Bacillus subtilis Regulator of sigma-W protease RasP (rasP)

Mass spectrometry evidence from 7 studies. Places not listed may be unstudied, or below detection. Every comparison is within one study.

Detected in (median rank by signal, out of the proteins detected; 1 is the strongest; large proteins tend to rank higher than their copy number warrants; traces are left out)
  cultured cells — rank 790 of 1700 (5 studies, 650 to 940)
  pellicle biofilm — rank 1000 of 2500 (1 study)
  spores — rank 850 of 1300 (1 study)

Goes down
  Bacillus subtilis PY79 cells with stop codons in rsbRA and rsbS and deletion of other stressosome components | 3% ethanol (60 min) vs untreated, in rsbRA/rsbS stop-codon strain | 1.7-fold (n=3)